**Effect of 10 µM iron on secreted siderophores of uropathogenic Escherichia coli UTI89**

UTI89 was grown for 18 hours in M63 minimal medium, either as supplied or with 10 µM ferric chloride added. Siderophores were then extracted from the culture supernatants and compared by LC-MS. In E. coli, iron normally represses siderophore synthesis through the Fur regulator. Ferric chloride was also added to every supernatant during extraction, so both free and iron-bound siderophore forms were measured.

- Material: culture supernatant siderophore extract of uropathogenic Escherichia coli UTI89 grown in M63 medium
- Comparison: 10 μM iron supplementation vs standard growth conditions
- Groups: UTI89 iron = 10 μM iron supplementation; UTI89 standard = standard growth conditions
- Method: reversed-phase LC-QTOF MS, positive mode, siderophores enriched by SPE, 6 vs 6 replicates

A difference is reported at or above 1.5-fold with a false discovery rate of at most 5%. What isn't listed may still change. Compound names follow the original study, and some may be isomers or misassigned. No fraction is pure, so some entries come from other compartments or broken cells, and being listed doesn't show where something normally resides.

Of 8 compounds compared, 2 were higher and 3 lower in “UTI89 iron” than in “UTI89 standard”.

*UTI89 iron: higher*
HPTT-Fe: 3.8-fold, 6/6 agree; Yersiniabactin: 2.1-fold, 6/6 agree.

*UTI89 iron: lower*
Salmochelin: 2.6-fold, 6/6 agree; Yersiniabactin-Fe: 2-fold, 6/6 agree; HPTT: 1.5-fold, 6/6 agree.

The changes do not all go one way. Salmochelin (down 2.6-fold), iron-bound yersiniabactin (down 2.0-fold) and HPTT (down 1.5-fold) fall with iron. Free yersiniabactin (up 2.1-fold) and iron-bound HPTT (up 3.8-fold) rise, and because iron is present both in the medium and in the workup, shifts between free and iron-bound forms are hard to interpret on their own.